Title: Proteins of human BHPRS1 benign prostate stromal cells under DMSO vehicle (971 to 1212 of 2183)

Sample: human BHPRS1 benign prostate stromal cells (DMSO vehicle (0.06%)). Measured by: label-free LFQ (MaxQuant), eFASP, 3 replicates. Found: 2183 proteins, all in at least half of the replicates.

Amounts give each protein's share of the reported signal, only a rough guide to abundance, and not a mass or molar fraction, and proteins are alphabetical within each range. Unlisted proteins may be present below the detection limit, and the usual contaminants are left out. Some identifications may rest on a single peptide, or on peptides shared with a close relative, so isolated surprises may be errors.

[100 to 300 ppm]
gene,description
ABHD14B,Putative protein-lysine deacylase ABHD14B
ACIN1,Apoptotic chromatin condensation inducer in the nucleus
ADSS2,Adenylosuccinate synthetase isozyme 2
AIMP2,Aminoacyl tRNA synthase complex-interacting multifunctional protein 2
APEH,Acylamino-acid-releasing enzyme
APOL2,Apolipoprotein L2
ATAD3A,ATPase family AAA domain-containing protein 3A
BUB3,Mitotic checkpoint protein BUB3
CCDC47,PAT complex subunit CCDC47
CDV3,Protein CDV3 homolog
CFL2,Cofilin-2
CHCHD3,MICOS complex subunit MIC19
COPE,Coatomer subunit epsilon
CSNK2B,Casein kinase II subunit beta
DDX46,Probable ATP-dependent RNA helicase DDX46
DNAJB11,DnaJ homolog subfamily B member 11
EIF1,Eukaryotic translation initiation factor 1
EIF3M,Eukaryotic translation initiation factor 3 subunit M
ENAH,Protein enabled homolog
EWSR1,RNA-binding protein EWS
FEN1,Flap endonuclease 1
FKBP2,Peptidyl-prolyl cis-trans isomerase FKBP2
FKBP9,Peptidyl-prolyl cis-trans isomerase FKBP9
FUBP3,Far upstream element-binding protein 3
GLRX,Glutaredoxin-1
IFIT1,Antiviral innate immune response effector IFIT1
LRRC47,Leucine-rich repeat-containing protein 47
MAT2B,Methionine adenosyltransferase 2 subunit beta
MYBBP1A,Myb-binding protein 1A
NANS,N-acetylneuraminate-9-phosphate synthase
NOMO1,BOS complex subunit NOMO1
P4HA2,Prolyl 4-hydroxylase subunit alpha-2
PBXIP1,Pre-B-cell leukemia transcription factor-interacting protein 1
PCYOX1,Prenylcysteine oxidase 1
PCYT2,Ethanolamine-phosphate cytidylyltransferase
PDGFRB,Platelet-derived growth factor receptor beta
PDS5B,Sister chromatid cohesion protein PDS5 homolog B
PFAS,Phosphoribosylformylglycinamidine synthase
PGRMC2,Membrane-associated progesterone receptor component 2
PLOD2,"Procollagen-lysine,2-oxoglutarate 5-dioxygenase 2"
PPP1R7,Protein phosphatase 1 regulatory subunit 7
PRKACB,cAMP-dependent protein kinase catalytic subunit beta
PRMT5,Protein arginine N-methyltransferase 5
RFTN1,Raftlin
RSU1,Ras suppressor protein 1
SF1,Splicing factor 1
SLC38A2,Sodium-coupled neutral amino acid symporter 2
SNX1,Sorting nexin-1
SRM,Spermidine synthase
SRP72,Signal recognition particle subunit SRP72
SUCLG1,"Succinate--CoA ligase [ADP/GDP-forming] subunit alpha, mitochondrial"
SUCLG2,"Succinate--CoA ligase [GDP-forming] subunit beta, mitochondrial"
SURF4,Surfeit locus protein 4
TBCB,Tubulin-folding cofactor B
THBS1,Thrombospondin-1
TMX3,Protein disulfide-isomerase TMX3
TNKS1BP1,182 kDa tankyrase-1-binding protein
TRIM25,E3 ubiquitin/ISG15 ligase TRIM25
TXNDC17,Thioredoxin domain-containing protein 17
UGGT1,UDP-glucose:glycoprotein glucosyltransferase 1
UQCRB,Cytochrome b-c1 complex subunit 7
ZC3HAV1,Zinc finger CCCH-type antiviral protein 1

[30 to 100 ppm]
gene,protein_name
ABCF1,ATP-binding cassette sub-family F member 1
ACAA1,"3-ketoacyl-CoA thiolase, peroxisomal"
ACAD9,"Complex I assembly factor ACAD9, mitochondrial"
ACOT7,Cytosolic acyl coenzyme A thioester hydrolase
ADD1,Alpha-adducin
ADK,Adenosine kinase
AK1,Adenylate kinase isoenzyme 1
AK3,"GTP:AMP phosphotransferase AK3, mitochondrial"
ALDH6A1,"Methylmalonate-semialdehyde/malonate-semialdehyde dehydrogenase [acylating], mitochondrial"
ANP32E,Acidic leucine-rich nuclear phosphoprotein 32 family member E
AP3D1,AP-3 complex subunit delta-1
ARF5,ADP-ribosylation factor 5
ARFGAP1,ADP-ribosylation factor GTPase-activating protein 1
ARL8B,ADP-ribosylation factor-like protein 8B
ATP2B1,Plasma membrane calcium-transporting ATPase 1
ATP5PF,"ATP synthase peripheral stalk subunit F6, mitochondrial"
ATP6V1C1,V-type proton ATPase subunit C 1
ATXN10,Ataxin-10
ATXN2,Ataxin-2
ATXN2L,Ataxin-2-like protein
CASP1,Caspase-1
CBX5,Chromobox protein homolog 5
CD47,Leukocyte surface antigen CD47
CD82,CD82 antigen
CDK1,Cyclin-dependent kinase 1
CHD4,Chromodomain-helicase-DNA-binding protein 4
CHORDC1,Cysteine and histidine-rich domain-containing protein 1
CLPX,"ATP-dependent clpX-like chaperone, mitochondrial"
CLTB,Clathrin light chain B
CMPK1,UMP-CMP kinase
COPS2,COP9 signalosome complex subunit 2
COPS3,COP9 signalosome complex subunit 3
COPS5,COP9 signalosome complex subunit 5
COX6B1,Cytochrome c oxidase subunit 6B1
CPSF6,Cleavage and polyadenylation specificity factor subunit 6
CPT1A,"Carnitine O-palmitoyltransferase 1, liver isoform"
CTBP1,C-terminal-binding protein 1
CTNND1,Catenin delta-1
CUL4B,Cullin-4B
CYB5A,Cytochrome b5
CYFIP1,Cytoplasmic FMR1-interacting protein 1
DBI,Acyl-CoA-binding protein
DDX19A,ATP-dependent RNA helicase DDX19A
DDX6,Probable ATP-dependent RNA helicase DDX6
DHCR7,7-dehydrocholesterol reductase
DKC1,H/ACA ribonucleoprotein complex subunit DKC1
DNAJB1,DnaJ homolog subfamily B member 1
DNM2,Dynamin-2
DTD1,D-aminoacyl-tRNA deacylase 1
DUT,"Deoxyuridine 5'-triphosphate nucleotidohydrolase, mitochondrial"
DYNC1I2,Cytoplasmic dynein 1 intermediate chain 2
DYNC1LI2,Cytoplasmic dynein 1 light intermediate chain 2
ECPAS,Proteasome adapter and scaffold protein ECM29
EEF1E1,Eukaryotic translation elongation factor 1 epsilon-1
EIF3J,Eukaryotic translation initiation factor 3 subunit J
EIF3K,Eukaryotic translation initiation factor 3 subunit K
ERG28,Ergosterol biosynthetic protein 28 homolog
FAM114A1,Protein NOXP20
FAM120A,Constitutive coactivator of PPAR-gamma-like protein 1
FARSA,Phenylalanine--tRNA ligase alpha subunit
FLOT1,Flotillin-1
G3BP2,Ras GTPase-activating protein-binding protein 2
GBA1,Lysosomal acid glucosylceramidase
GET3,ATPase GET3
GLS,"Glutaminase kidney isoform, mitochondrial"
GNAS,Guanine nucleotide-binding protein G(s) subunit alpha isoforms short
GPS1,COP9 signalosome complex subunit 1
GRHPR,Glyoxylate reductase/hydroxypyruvate reductase
GRPEL1,"GrpE protein homolog 1, mitochondrial"
GSTK1,Glutathione S-transferase kappa 1
H1-0,Histone H1.0
HDAC2,Histone deacetylase 2
HEBP1,Heme-binding protein 1
HEXA,Beta-hexosaminidase subunit alpha
HIBADH,"3-hydroxyisobutyrate dehydrogenase, mitochondrial"
HK2,Hexokinase-2
HMGB3,High mobility group protein B3
IDH3A,"Isocitrate dehydrogenase [NAD] subunit alpha, mitochondrial"
IFIT3,Interferon-induced protein with tetratricopeptide repeats 3
IPO4,Importin-4
ITGAV,Integrin alpha-V
JPT1,Jupiter microtubule associated homolog 1
JUP,Junction plakoglobin
KPNA3,Importin subunit alpha-4
LACTB2,Endoribonuclease LACTB2
LBR,Delta(14)-sterol reductase LBR
LETM1,Mitochondrial proton/calcium exchanger protein
LGALS3BP,Galectin-3-binding protein
M6PR,Cation-dependent mannose-6-phosphate receptor
MAGOH,Protein mago nashi homolog
MAP2K2,Dual specificity mitogen-activated protein kinase kinase 2
MCM2,DNA replication licensing factor MCM2
MCM3,DNA replication licensing factor MCM3
MGST3,"Glutathione S-transferase 3, mitochondrial"
MTHFD1L,"Monofunctional C1-tetrahydrofolate synthase, mitochondrial"
MXRA7,Matrix-remodeling-associated protein 7
NCSTN,Nicastrin
NDUFS3,"NADH dehydrogenase [ubiquinone] iron-sulfur protein 3, mitochondrial"
NIT2,Omega-amidase NIT2
NSUN2,RNA cytosine C(5)-methyltransferase NSUN2
NT5E,5'-nucleotidase
NUP93,Nuclear pore complex protein Nup93
OXSR1,Serine/threonine-protein kinase OSR1
P3H3,Prolyl 3-hydroxylase 3
PABPN1,Polyadenylate-binding protein 2
PALM2AKAP2,PALM2-AKAP2 fusion protein
PCK2,"Phosphoenolpyruvate carboxykinase [GTP], mitochondrial"
PCNP,PEST proteolytic signal-containing nuclear protein
PCOLCE,Procollagen C-endopeptidase enhancer 1
PDCD4,Programmed cell death protein 4
PDHA1,"Pyruvate dehydrogenase E1 component subunit alpha, somatic form, mitochondrial"
PDLIM4,PDZ and LIM domain protein 4
PFDN1,Prefoldin subunit 1
PFDN5,Prefoldin subunit 5
PFDN6,Prefoldin subunit 6
PFKL,"ATP-dependent 6-phosphofructokinase, liver type"
PGAM5,"Serine/threonine-protein phosphatase PGAM5, mitochondrial"
PLAA,Phospholipase A-2-activating protein
PLBD2,Putative phospholipase B-like 2
PMPCB,Mitochondrial-processing peptidase subunit beta
PPP1R12A,Protein phosphatase 1 regulatory subunit 12A
PRAF2,PRA1 family protein 2
PRKAR2A,cAMP-dependent protein kinase type II-alpha regulatory subunit
PRRC2C,Protein PRRC2C
PSIP1,PC4 and SFRS1-interacting protein
PSMB8,Proteasome subunit beta type-8
PSMD5,26S proteasome non-ATPase regulatory subunit 5
PSMD9,26S proteasome non-ATPase regulatory subunit 9
PXN,Paxillin
RANBP2,E3 SUMO-protein ligase RanBP2
RAP1GDS1,Rap1 GTPase-GDP dissociation stimulator 1
RBM39,RNA-binding protein 39
RCC1,Regulator of chromosome condensation
RDX,Radixin
REXO2,"Oligoribonuclease, mitochondrial"
RPL39P5,Putative ribosomal protein eL39-like 5
SBDS,Ribosome maturation protein SBDS
SCPEP1,Retinoid-inducible serine carboxypeptidase
SDF4,45 kDa calcium-binding protein
SEC24C,Protein transport protein Sec24C
SEC61G,Protein transport protein Sec61 subunit gamma
SGTA,Small glutamine-rich tetratricopeptide repeat-containing protein alpha
SH3BGRL,Adapter SH3BGRL
SH3GL1,Endophilin-A2
SLC25A1,"Tricarboxylate transport protein, mitochondrial"
SLC25A11,Mitochondrial 2-oxoglutarate/malate carrier protein
SMARCA5,SWI/SNF-related matrix-associated actin-dependent regulator of chromatin subfamily A member 5
SMC3,Structural maintenance of chromosomes protein 3
SNRPF,Small nuclear ribonucleoprotein F
SNX2,Sorting nexin-2
SNX6,Sorting nexin-6
SPCS2,Signal peptidase complex subunit 2
SRP68,Signal recognition particle subunit SRP68
SRPRA,Signal recognition particle receptor subunit alpha
SSR1,Translocon-associated protein subunit alpha
STAU1,Double-stranded RNA-binding protein Staufen homolog 1
STX12,Syntaxin-12
SUCLA2,"Succinate--CoA ligase [ADP-forming] subunit beta, mitochondrial"
TCEA1,Transcription elongation factor A protein 1
TCOF1,Treacle protein
TES,Testin
TFG,Protein TFG
TIMM44,Mitochondrial import inner membrane translocase subunit TIM44
TMED2,Transmembrane emp24 domain-containing protein 2
TMEM33,Transmembrane protein 33
TOR1AIP1,Torsin-1A-interacting protein 1
TRA2B,Transformer-2 protein homolog beta
TUBA4A,Tubulin alpha-4A chain
UBA2,SUMO-activating enzyme subunit 2
UBE2Z,Ubiquitin-conjugating enzyme E2 Z
UBQLN2,Ubiquilin-2
UBR4,E3 ubiquitin-protein ligase UBR4
UBXN1,UBX domain-containing protein 1
UQCR10,Cytochrome b-c1 complex subunit 9
UROD,Uroporphyrinogen decarboxylase
XPNPEP1,Xaa-Pro aminopeptidase 1
XPOT,Exportin-T
XRN2,5'-3' exoribonuclease 2
YKT6,Synaptobrevin homolog YKT6
ZNF207,BUB3-interacting and GLEBS motif-containing protein ZNF207